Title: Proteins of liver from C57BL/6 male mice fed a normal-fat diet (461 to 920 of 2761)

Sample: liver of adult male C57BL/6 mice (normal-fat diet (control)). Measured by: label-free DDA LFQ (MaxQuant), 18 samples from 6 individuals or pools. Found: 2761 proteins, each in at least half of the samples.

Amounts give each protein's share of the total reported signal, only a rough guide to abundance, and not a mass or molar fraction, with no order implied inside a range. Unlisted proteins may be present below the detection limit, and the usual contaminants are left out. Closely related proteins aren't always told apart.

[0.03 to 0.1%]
* Aars1 (Alanine--tRNA ligase, cytoplasmic)
* Acsm5 (Acyl-coenzyme A synthetase ACSM5, mitochondrial)
* Atp5mf (ATP synthase F(0) complex subunit f, mitochondrial)
* Baat (Bile acid-CoA:amino acid N-acyltransferase)
* Cct4 (T-complex protein 1 subunit delta)
* Cct5 (T-complex protein 1 subunit epsilon)
* Ces2e (Pyrethroid hydrolase Ces2e)
* Dcxr (L-xylulose reductase)
* Ech1 (Delta(3,5)-Delta(2,4)-dienoyl-CoA isomerase, mitochondrial)
* Fgg (Fibrinogen gamma chain)
* Gldc (Glycine dehydrogenase (decarboxylating), mitochondrial)
* H6pd (GDH/6PGL endoplasmic bifunctional protein)
* Hagh (Hydroxyacylglutathione hydrolase, mitochondrial)
* Hsd17b12 (Very-long-chain 3-oxoacyl-CoA reductase)
* Nat8f2 (N-acetyltransferase family 8 member 2)
* Ndufa10 (NADH dehydrogenase [ubiquinone] 1 alpha subcomplex subunit 10, mitochondrial)
* Ndufa4 (Cytochrome c oxidase subunit NDUFA4)
* Nherf1 (Na(+)/H(+) exchange regulatory cofactor NHE-RF1)
* Pdhb (Pyruvate dehydrogenase E1 component subunit beta, mitochondrial)
* Pls3 (Plastin-3)
* Pnp (Purine nucleoside phosphorylase)
* Rnh1 (Ribonuclease inhibitor)
* Rpl13 (Large ribosomal subunit protein eL13)
* Rpl15 (Large ribosomal subunit protein eL15)
* Rpl17 (Large ribosomal subunit protein uL22)
* Rpl35 (Large ribosomal subunit protein uL29)
* Sec14l4 (SEC14-like protein 4)
* Stip1 (Stress-induced-phosphoprotein 1)
* Sult1d1 (Sulfotransferase 1 family member D1)
* Xdh (Xanthine dehydrogenase/oxidase)

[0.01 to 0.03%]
* A1cf (APOBEC1 complementation factor)
* Aacs (Acetoacetyl-CoA synthetase)
* Aadat (Kynurenine/alpha-aminoadipate aminotransferase, mitochondrial)
* Abcb11 (Bile salt export pump)
* Abcc2 (ATP-binding cassette sub-family C member 2)
* Acaca (Acetyl-CoA carboxylase 1)
* Acad10 (Acyl-CoA dehydrogenase family member 10)
* Acad8 (Isobutyryl-CoA dehydrogenase, mitochondrial)
* Acadsb (Short/branched chain specific acyl-CoA dehydrogenase, mitochondrial)
* Acbd5 (Acyl-CoA-binding domain-containing protein 5)
* Acot1 (Acyl-coenzyme A thioesterase 1)
* Acot13 (Acyl-coenzyme A thioesterase 13)
* Acsm3 (Acyl-coenzyme A synthetase ACSM3, mitochondrial)
* Acss2 (Acetyl-coenzyme A synthetase, cytoplasmic)
* Actn1 (Alpha-actinin-1)
* Actr2 (Actin-related protein 2)
* Actr3 (Actin-related protein 3)
* Acy3 (N-acyl-aromatic-L-amino acid amidohydrolase (carboxylate-forming))
* Adhfe1 (Hydroxyacid-oxoacid transhydrogenase, mitochondrial)
* Agmat (Guanidino acid hydrolase, mitochondrial)
* Akr1c12 (Aldo-keto reductase a)
* Akr1c19 (Aldo-keto reductase family 1, member C19)
* Aldh5a1 (Succinate-semialdehyde dehydrogenase, mitochondrial)
* Aldoa (Fructose-bisphosphate aldolase A)
* Amacr (Alpha-methylacyl-CoA racemase)
* Anp32a (Acidic leucine-rich nuclear phosphoprotein 32 family member A)
* Anpep (Aminopeptidase N)
* Anxa2 (Annexin A2)
* Anxa4 (Annexin A4)
* Anxa7 (Annexin A7)
* Ap1b1 (AP-1 complex subunit beta-1)
* Ap2a2 (AP-2 complex subunit alpha-2)
* Ap2b1 (AP-2 complex subunit beta)
* Ap2m1 (AP-2 complex subunit mu)
* Apeh (Acylamino-acid-releasing enzyme)
* Apoa4 (Apolipoprotein A-IV)
* Apob (Apolipoprotein B-100)
* Apool (MICOS complex subunit Mic27)
* Arcn1 (Coatomer subunit delta)
* Arf1/Arf3/Arf2 (ADP-ribosylation factor 1)
* Arf5 (ADP-ribosylation factor 5)
* Arhgdia (Rho GDP-dissociation inhibitor 1)
* Arpc2 (Actin-related protein 2/3 complex subunit 2)
* Arpc4 (Actin-related protein 2/3 complex subunit 4)
* Atic (Bifunctional purine biosynthesis protein ATIC)
* Atl3 (Atlastin-3)
* Atp11c (Phospholipid-transporting ATPase 11C)
* Atp1b1 (Sodium/potassium-transporting ATPase subunit beta-1)
* Atp2a2 (Sarcoplasmic/endoplasmic reticulum calcium ATPase 2)
* Atp5mg (ATP synthase F(0) complex subunit g, mitochondrial)
* Atp6v1a (V-type proton ATPase catalytic subunit A)
* Bbox1 (Gamma-butyrobetaine dioxygenase)
* Bcap31 (B-cell receptor-associated protein 31)
* Bckdhb (2-oxoisovalerate dehydrogenase subunit beta, mitochondrial)
* Bpnt1 (3'(2'),5'-bisphosphate nucleotidase 1)
* Bsg (Basigin)
* C1qbp (Complement component 1 Q subcomponent-binding protein, mitochondrial)
* C4b (Complement C4-B)
* Ca2 (Carbonic anhydrase 2)
* Cand1 (Cullin-associated NEDD8-dissociated protein 1)
* Cap1 (Adenylyl cyclase-associated protein 1)
* Capza2 (F-actin-capping protein subunit alpha-2)
* Capzb (F-actin-capping protein subunit beta)
* Cct6a (T-complex protein 1 subunit zeta)
* Cct7 (T-complex protein 1 subunit eta)
* Ces1c (Carboxylesterase 1C)
* Ces1e (Carboxylesterase 1E)
* Ces2c (Acylcarnitine hydrolase)
* Ces3b (Carboxylesterase 3B)
* Chchd3 (MICOS complex subunit Mic19)
* Cisd1 (CDGSH iron-sulfur domain-containing protein 1)
* Cluh (Clustered mitochondria protein homolog)
* Clybl (Citramalyl-CoA lyase, mitochondrial)
* Cmpk1 (UMP-CMP kinase)
* Cndp2 (Cytosolic non-specific dipeptidase)
* Coasy (Bifunctional coenzyme A synthase)
* Col6a3 (Collagen alpha-3(VI) chain)
* Copb1 (Coatomer subunit beta)
* Copb2 (Coatomer subunit beta')
* Copg1 (Coatomer subunit gamma-1)
* Coq8a (Atypical kinase COQ8A, mitochondrial)
* Coq9 (Ubiquinone biosynthesis protein COQ9, mitochondrial)
* Cox5b (Cytochrome c oxidase subunit 5B, mitochondrial)
* Cox6b1 (Cytochrome c oxidase subunit 6B1)
* Cox6c (Cytochrome c oxidase subunit 6C)
* Cpox (Oxygen-dependent coproporphyrinogen-III oxidase, mitochondrial)
* Crot (Peroxisomal carnitine O-octanoyltransferase)
* Cse1l (Exportin-2)
* Ctnna1 (Catenin alpha-1)
* Ctnnb1 (Catenin beta-1)
* Ctsz (Cathepsin Z)
* Cyp2b10 (Cytochrome P450 2B10)
* Cyp2c23 (Cytochrome P450 2C44)
* Cyp2c37 (Cytochrome P450 2C37)
* Cyp2c67 (Cytochrome P450, family 2, subfamily c, polypeptide 67)
* Cyp2c70 (Cytochrome P450 2C70)
* Cyp2d22 (Cytochrome P450)
* Cyp2j5 (Cytochrome P450 2J5)
* Cyp4a14 (Cytochrome P450 4A14)
* Cyp4f14 (Leukotriene-B4 omega-hydroxylase 3)
* Cyp4v2 (Cytochrome P450 4V2)
* Cyp7b1 (Cytochrome P450 7B1)
* Cyp8b1 (7-alpha-hydroxycholest-4-en-3-one 12-alpha-hydroxylase)
* Ddah1 (N(G),N(G)-dimethylarginine dimethylaminohydrolase 1)
* Ddb1 (DNA damage-binding protein 1)
* Ddc (Aromatic-L-amino-acid decarboxylase)
* Ddost (Dolichyl-diphosphooligosaccharide--protein glycosyltransferase 48 kDa subunit)
* Ddx1 (ATP-dependent RNA helicase DDX1)
* Ddx39b (Spliceosome RNA helicase Ddx39b)
* Ddx3x/D1Pas1 (ATP-dependent RNA helicase DDX3X)
* Ddx5 (Probable ATP-dependent RNA helicase DDX5)
* Dhrs1 (Dehydrogenase/reductase SDR family member 1)
* Dhtkd1 (2-oxoadipate dehydrogenase complex component E1)
* Dhx9 (ATP-dependent RNA helicase A)
* Dnajc3 (DnaJ homolog subfamily C member 3)
* Dnpep (Aspartyl aminopeptidase)
* Dpp3 (Dipeptidyl peptidase 3)
* Dpp4 (Dipeptidyl peptidase 4)
* Dsp (Desmoplakin)
* Dstn (Destrin)
* Ebp (3-beta-hydroxysteroid-Delta(8),Delta(7)-isomerase)
* Echdc1 (Ethylmalonyl-CoA decarboxylase)
* Echdc3 (Enoyl-CoA hydratase domain-containing protein 3, mitochondrial)
* Eci2 (Enoyl-CoA delta isomerase 2)
* Eef1b (Elongation factor 1-beta)
* Egfr (Epidermal growth factor receptor)
* Ehd3 (EH domain-containing protein 3)
* Eif2s1 (Eukaryotic translation initiation factor 2 subunit 1)
* Eif2s3x (Eukaryotic translation initiation factor 2 subunit 3, X-linked)
* Eif3a (Eukaryotic translation initiation factor 3 subunit A)
* Eif3b (Eukaryotic translation initiation factor 3 subunit B)
* Eif3c (Eukaryotic translation initiation factor 3 subunit C)
* Eif3l (Eukaryotic translation initiation factor 3 subunit L)
* Eif4a2 (Eukaryotic initiation factor 4A-II)
* Eif4g1 (Eukaryotic translation initiation factor 4 gamma 1)
* Entpd5 (Ectonucleoside triphosphate diphosphohydrolase 5)
* Eppk1 (Epiplakin)
* Erap1 (Endoplasmic reticulum aminopeptidase 1)
* Erp44 (Endoplasmic reticulum resident protein 44)
* Ethe1 (Persulfide dioxygenase ETHE1, mitochondrial)
* Faah (Fatty-acid amide hydrolase 1)
* Farsb (Phenylalanine--tRNA ligase beta subunit)
* Fdx1 (Adrenodoxin, mitochondrial)
* Fech (Ferrochelatase, mitochondrial)
* Fga (Fibrinogen alpha chain)
* Fgb (Fibrinogen beta chain)
* Fggy (FGGY carbohydrate kinase domain-containing protein)
* Fkbp2 (Peptidyl-prolyl cis-trans isomerase FKBP2)
* Fkbp4 (Peptidyl-prolyl cis-trans isomerase FKBP4)
* Fn1 (Fibronectin)
* Fth1 (Ferritin heavy chain)
* Galk1 (Galactokinase)
* Galm (Galactose mutarotase)
* Gamt (Guanidinoacetate N-methyltransferase)
* Gc (Vitamin D-binding protein)
* Gcat (2-amino-3-ketobutyrate coenzyme A ligase, mitochondrial)
* Gchfr (GTP cyclohydrolase 1 feedback regulatory protein)
* Gck (Hexokinase-4)
* Gckr (Glucokinase regulatory protein)
* Gclm (Glutamate--cysteine ligase regulatory subunit)
* Gk (Glycerol kinase)
* Glod4 (Glyoxalase domain-containing protein 4)
* Glyctk (Glycerate kinase)
* Gnai2 (Guanine nucleotide-binding protein G(i) subunit alpha-2)
* Gnb2 (Guanine nucleotide-binding protein G(I)/G(S)/G(T) subunit beta-2)
* Gne (Bifunctional UDP-N-acetylglucosamine 2-epimerase/N-acetylmannosamine kinase)
* Gpd2 (Glycerol-3-phosphate dehydrogenase, mitochondrial)
* Gpt2 (Alanine aminotransferase 2)
* Gsr (Glutathione reductase, mitochondrial)
* Gss (Glutathione synthetase)
* Gsta1/Gsta2 (Glutathione S-transferase A1)
* Gsta4 (Glutathione S-transferase A4)
* Gstm3 (Glutathione S-transferase Mu 3)
* Gstm6 (Glutathione S-transferase Mu 6)
* Gsto1 (Glutathione S-transferase omega-1)
* Gstt2 (Glutathione S-transferase theta-2)
* H1-0 (Histone H1.0)
* H1-2 (Histone H1.2)
* H2-K1 (H-2 class I histocompatibility antigen, K-B alpha chain)
* H2az2/H2az1 (Histone H2A.V)
* Hao1 (2-Hydroxyacid oxidase 1)
* Hint2 (Adenosine 5'-monophosphoramidase HINT2)
* Hmgb1 (High mobility group protein B1)
* Hnrnpd (Heterogeneous nuclear ribonucleoprotein D0)
* Hnrnpf (Heterogeneous nuclear ribonucleoprotein F)
* Hnrnph2 (Heterogeneous nuclear ribonucleoprotein H2)
* Hnrnpl (Heterogeneous nuclear ribonucleoprotein L)
* Hnrnpm (Heterogeneous nuclear ribonucleoprotein M)
* Hpx (Hemopexin)
* Hsd17b11 (Estradiol 17-beta-dehydrogenase 11)
* Hsd17b2 (Estradiol 17-beta-dehydrogenase 2)
* Hsd17b8 ((3R)-3-hydroxyacyl-CoA dehydrogenase)
* Hsd3b5 (NADPH-dependent 3-keto-steroid reductase Hsd3b5)
* Hsdl2 (Hydroxysteroid dehydrogenase-like protein 2)
* Hspg2 (Basement membrane-specific heparan sulfate proteoglycan core protein)
* Hsph1 (Heat shock protein 105 kDa)
* Iah1 (Isoamyl acetate-hydrolyzing esterase 1 homolog)
* Iars1 (Isoleucine--tRNA ligase, cytoplasmic)
* Iars2 (Isoleucine--tRNA ligase, mitochondrial)
* Idh3a (Isocitrate dehydrogenase [NAD] subunit alpha, mitochondrial)
* Iigp1 (Interferon-inducible GTPase 1)
* Inhca (Inhibitor of carbonic anhydrase)
* Isoc1 (Isochorismatase domain-containing protein 1)
* Isoc2a (Isochorismatase domain-containing protein 2A)
* Ist1 (IST1 homolog)
* Jup (Junction plakoglobin)
* Kif13b (Kinesin-like protein)
* Kpnb1 (Importin subunit beta-1)
* Kyat1 (Kynurenine--oxoglutarate transaminase 1)
* Kyat3 (Kynurenine--oxoglutarate transaminase 3)
* Lactb (Serine beta-lactamase-like protein LACTB, mitochondrial)
* Lamp2 (Lysosome-associated membrane glycoprotein 2)
* Letm1 (Mitochondrial proton/calcium exchanger protein)
* Lgals1 (Galectin-1)
* Lgals9 (Galectin-9)
* Lipa (Lysosomal acid lipase/cholesteryl ester hydrolase)
* Lman1 (Protein ERGIC-53)
* Lman2 (Vesicular integral-membrane protein VIP36)
* Lrrc59 (Leucine-rich repeat-containing protein 59)
* Lta4h (Leukotriene A-4 hydrolase)
* Lypla1 (Acyl-protein thioesterase 1)
* Macroh2a1 (Core histone macro-H2A.1)
* Man2a1 (Alpha-mannosidase 2)
* Mettl26 (Methyltransferase-like 26)
* Mia3 (Transport and Golgi organization protein 1 homolog)
* Mif (Macrophage migration inhibitory factor)
* Mlycd (Malonyl-CoA decarboxylase, mitochondrial)
* Mpc2 (Mitochondrial pyruvate carrier 2)
* Mpst (3-mercaptopyruvate sulfurtransferase)
* Mup3 (Major urinary protein 3)
* Mvp (Major vault protein)
* Myl12a (Myosin, light chain 12A, regulatory, non-sarcomeric)
* Myl6 (Myosin light polypeptide 6)
* Myo1b (Unconventional myosin-Ib)
* Naca (Nascent polypeptide-associated complex subunit alpha)
* Nadk2 (NAD kinase 2, mitochondrial)
* Naprt (Nicotinate phosphoribosyltransferase)
* Nars1 (Asparagine--tRNA ligase, cytoplasmic)
* Ncl (Nucleolin)
* Ndufa12 (NADH dehydrogenase [ubiquinone] 1 alpha subcomplex subunit 12)
* Ndufa13 (NADH dehydrogenase [ubiquinone] 1 alpha subcomplex subunit 13)
* Ndufa8 (NADH dehydrogenase [ubiquinone] 1 alpha subcomplex subunit 8)
* Ndufab1 (Acyl carrier protein, mitochondrial)
* Ndufb10 (NADH dehydrogenase [ubiquinone] 1 beta subcomplex subunit 10)
* Ndufs2 (NADH dehydrogenase [ubiquinone] iron-sulfur protein 2, mitochondrial)
* Ndufs3 (NADH dehydrogenase [ubiquinone] iron-sulfur protein 3, mitochondrial)
* Ndufs5 (NADH dehydrogenase [ubiquinone] iron-sulfur protein 5)
* Nipsnap3b (Protein NipSnap homolog 3B)
* Nit1 (Deaminated glutathione amidase)
* Npm1 (Nucleophosmin)
* Opa1 (Dynamin-like GTPase OPA1, mitochondrial)
* Otub1 (Ubiquitin thioesterase OTUB1)
* Paics (Bifunctional phosphoribosylaminoimidazole carboxylase/phosphoribosylaminoimidazole succinocarboxamide synthetase)
* Papss2 (Bifunctional 3'-phosphoadenosine 5'-phosphosulfate synthase 2)
* Pcbp1 (Poly(rC)-binding protein 1)
* Pcyox1 (Prenylcysteine oxidase 1)
* Pcyt2 (Ethanolamine-phosphate cytidylyltransferase)
* Pdcd6ip (Programmed cell death 6-interacting protein)
* Pdha1 (Pyruvate dehydrogenase E1 component subunit alpha, somatic form, mitochondrial)
* Pdia5 (Protein disulfide-isomerase A5)
* Pdxk (Pyridoxal kinase)
* Pdzk1 (Na(+)/H(+) exchange regulatory cofactor NHE-RF3)
* Pgd (6-phosphogluconate dehydrogenase, decarboxylating)
* Phyh (Phytanoyl-CoA dioxygenase, peroxisomal)
* Pm20d1 (N-fatty-acyl-amino acid synthase/hydrolase PM20D1)
* Pmm2 (Phosphomannomutase 2)
* Pnpo (Pyridoxine-5'-phosphate oxidase)
* Ppa2 (Inorganic pyrophosphatase 2, mitochondrial)
* Ppp2r1a (Serine/threonine-protein phosphatase 2A 65 kDa regulatory subunit A alpha isoform)
* Prep (Prolyl endopeptidase)
* Prkcsh (Glucosidase 2 subunit beta)
* Prodh2 (Hydroxyproline dehydrogenase)
* Psma1 (Proteasome subunit alpha type-1)
* Psma2 (Proteasome subunit alpha type-2)
* Psma3 (Proteasome subunit alpha type-3)
* Psma4 (Proteasome subunit alpha type-4)
* Psma5 (Proteasome subunit alpha type-5)
* Psma6 (Proteasome subunit alpha type-6)
* Psma7 (Proteasome subunit alpha type-7)
* Psmb1 (Proteasome subunit beta type-1)
* Psmb2 (Proteasome subunit beta type-2)
* Psmb3 (Proteasome subunit beta type-3)
* Psmb4 (Proteasome subunit beta type-4)
* Psmb5 (Proteasome subunit beta type-5)
* Psmb6 (Proteasome subunit beta type-6)
* Psmc1 (26S proteasome regulatory subunit 4)
* Psmc2 (26S proteasome regulatory subunit 7)
* Psmc3 (26S proteasome regulatory subunit 6A)
* Psmc4 (26S proteasome regulatory subunit 6B)
* Psmc5 (26S proteasome regulatory subunit 8)
* Psmc6 (26S proteasome regulatory subunit 10B)
* Psmd1 (26S proteasome non-ATPase regulatory subunit 1)
* Psmd11 (26S proteasome non-ATPase regulatory subunit 11)
* Psmd12 (26S proteasome non-ATPase regulatory subunit 12)
* Psmd13 (26S proteasome non-ATPase regulatory subunit 13)
* Psmd2 (26S proteasome non-ATPase regulatory subunit 2)
* Psmd3 (26S proteasome non-ATPase regulatory subunit 3)
* Psmd6 (26S proteasome non-ATPase regulatory subunit 6)
* Psme1 (Proteasome activator complex subunit 1)
* Psme2 (Proteasome activator complex subunit 2)
* Ptbp1 (Polypyrimidine tract-binding protein 1)
* Pter (N-acetyltaurine hydrolase)
* Ptges3 (Prostaglandin E synthase 3)
* Ptgr3 (Prostaglandin reductase-3)
* Rab11b/Rab11a (Ras-related protein Rab-11B)
* Rab14 (Ras-related protein Rab-14)
* Rab1b (Ras-related protein Rab-1B)
* Rab6a/Rab6b (Ras-related protein Rab-6A)
* Rab7a (Ras-related protein Rab-7a)
* Rac1/Rac3 (Ras-related C3 botulinum toxin substrate 1)
* Rad23b (UV excision repair protein RAD23 homolog B)
* Ran (GTP-binding nuclear protein Ran)
* Rap1a (Ras-related protein Rap-1A)
* Rars1 (Arginine--tRNA ligase, cytoplasmic)
* Reep6 (Receptor expression-enhancing protein 6)
* Rhoa (Transforming protein RhoA)
* Rpl10/Rpl10l (Large ribosomal subunit protein uL16)
* Rpl11 (Large ribosomal subunit protein uL5)
* Rpl13a (Large ribosomal subunit protein uL13)
* Rpl18a (Large ribosomal subunit protein eL20)
* Rpl19 (Large ribosomal subunit protein eL19)
* Rpl21 (Large ribosomal subunit protein eL21)
* Rpl22 (Large ribosomal subunit protein eL22)
* Rpl23 (Large ribosomal subunit protein uL14)
* Rpl23a (Large ribosomal subunit protein uL23)
* Rpl24 (Large ribosomal subunit protein eL24)
* Rpl26 (Large ribosomal subunit protein uL24)
* Rpl27a (Large ribosomal subunit protein uL15)
* Rpl28 (Large ribosomal subunit protein eL28)
* Rpl30 (Large ribosomal subunit protein eL30)
* Rpl31 (Large ribosomal subunit protein eL31)
* Rpl32 (Large ribosomal subunit protein eL32)
* Rpl34 (Large ribosomal subunit protein eL34)
* Rpl36 (Large ribosomal subunit protein eL36)
* Rpl38 (Large ribosomal subunit protein eL38)
* Rpl8 (Large ribosomal subunit protein uL2)
* Rpl9 (Large ribosomal subunit protein uL6)
* Rplp1 (Large ribosomal subunit protein P1)
* Rps10 (Small ribosomal subunit protein eS10)
* Rps12 (Small ribosomal subunit protein eS12)
* Rps14 (Small ribosomal subunit protein uS11)
* Rps15a (Small ribosomal subunit protein uS8)
* Rps17 (Small ribosomal subunit protein eS17)
* Rps19 (Small ribosomal subunit protein eS19)
* Rps21 (Small ribosomal subunit protein eS21)
* Rps23 (Small ribosomal subunit protein uS12)
* Rps24 (Small ribosomal subunit protein eS24)
* Rps25 (Small ribosomal subunit protein eS25)
* Rps26 (Small ribosomal subunit protein eS26)
* Rps27l (Small ribosomal subunit protein eS27-like)
* Rps5 (Small ribosomal subunit protein uS7)
* Sacm1l (Phosphatidylinositol-3-phosphatase SAC1)
* Samm50 (Sorting and assembly machinery component 50 homolog)
* Sdhc (Succinate dehydrogenase cytochrome b560 subunit, mitochondrial)
* Sec13 (Protein SEC13 homolog)
* Sec22b (Vesicle-trafficking protein SEC22b)
* Sec23a (Protein transport protein Sec23A)
* Sec31a (Protein transport protein Sec31A)
* Sec61a1 (Protein transport protein Sec61 subunit alpha isoform 1)
* Sec63 (Translocation protein SEC63 homolog)
* Sephs2 (Selenide, water dikinase 2)
* Serbp1 (SERPINE1 mRNA-binding protein 1)
* Serpina1c/Serpina1a (Alpha-1-antitrypsin 1-3)
* Sfpq (Splicing factor, proline- and glutamine-rich)
* Sfxn1 (Sideroflexin-1)
* Shpk (Sedoheptulokinase)
* Slc25a1 (Tricarboxylate transport protein, mitochondrial)
* Slc25a11 (Mitochondrial 2-oxoglutarate/malate carrier protein)
* Slc25a22 (Mitochondrial glutamate carrier 1)
* Slc38a3 (Sodium-coupled neutral amino acid transporter 3)
* Slco1b2 (Solute carrier organic anion transporter family member 1B2)
* Snx2 (Sorting nexin-2)
* Sptbn1 (Spectrin beta chain, non-erythrocytic 1)
* Sptbn2 (Spectrin beta chain)
* Sqor (Sulfide:quinone oxidoreductase, mitochondrial)
* Srp72 (Signal recognition particle subunit SRP72)
* Ssr1 (Translocon-associated protein subunit alpha)
* Ssr4 (Translocon-associated protein subunit delta)
* St13 (Hsc70-interacting protein)
* Stt3a (Dolichyl-diphosphooligosaccharide--protein glycosyltransferase subunit STT3A)
* Syncrip (Heterogeneous nuclear ribonucleoprotein Q)
* Tars1 (Threonine--tRNA ligase 1, cytoplasmic)
* Tdo2 (Tryptophan 2,3-dioxygenase)
* Tecr (Very-long-chain enoyl-CoA reductase)
* Thnsl2 (Threonine synthase-like 2)
* Timm44 (Mitochondrial import inner membrane translocase subunit TIM44)
* Tmed10 (Transmembrane emp24 domain-containing protein 10)
* Tmt1a (Methyltransferase like 7A1)
* Tomm70 (Mitochondrial import receptor subunit TOM70)
* Tpm3 (Tropomyosin alpha-3 chain)
* Tpmt (Thiopurine S-methyltransferase)
* Tpp1 (Tripeptidyl-peptidase 1)
* Tpp2 (Tripeptidyl-peptidase 2)
* Tpt1 (Translationally-controlled tumor protein)
* Ttc36 (Tetratricopeptide repeat protein 36)
* Ttc38 (Tetratricopeptide repeat protein 38)
* Ttc39c (Tetratricopeptide repeat protein 39C)
* Ttpa (Alpha-tocopherol transfer protein)
* Tuba4a (Tubulin alpha-4A chain)
* Tubb2a (Tubulin beta-2A chain)
* Tubb5 (Tubulin beta-5 chain)
* Txndc5 (Thioredoxin domain-containing protein 5)
* Txnl1 (Thioredoxin-like protein 1)
* Txnrd1 (Thioredoxin reductase 1, cytoplasmic)
* Uggt1 (UDP-glucose:glycoprotein glucosyltransferase 1)
* Ugt1a9/Ugt1a7 (UDP-glucuronosyltransferase 1A9)
* Upb1 (Beta-ureidopropionase)
* Uqcrfs1 (Cytochrome b-c1 complex subunit Rieske, mitochondrial)
* Urah (5-hydroxyisourate hydrolase)
* Uso1 (General vesicular transport factor p115)
* Usp5 (Ubiquitin carboxyl-terminal hydrolase 5)
* Vars1 (Valine--tRNA ligase)
* Vdac2 (Non-selective voltage-gated ion channel VDAC2)
* Vdac3 (Non-selective voltage-gated ion channel VDAC3)
* Vim (Vimentin)
* Vps35 (Vacuolar protein sorting-associated protein 35)
* Wdr1 (WD repeat-containing protein 1)
* Xpo1 (Exportin-1)
* Xylb (Xylulose kinase)
* Ybx1 (Y-box-binding protein 1)
* Ywhab (14-3-3 protein beta/alpha)
* Ywhag (14-3-3 protein gamma)
* Ywhah (14-3-3 protein eta)
* Ywhaq (14-3-3 protein theta)

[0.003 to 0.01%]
* Cnpy2 (Protein canopy homolog 2)
* Hnrnpc (Heterogeneous nuclear ribonucleoproteins C1/C2)
* Ide (Insulin-degrading enzyme)
* Ndufs4 (NADH dehydrogenase [ubiquinone] iron-sulfur protein 4, mitochondrial)
* Rmdn2 (Regulator of microtubule dynamics protein 2)
* Rmdn3 (Regulator of microtubule dynamics protein 3)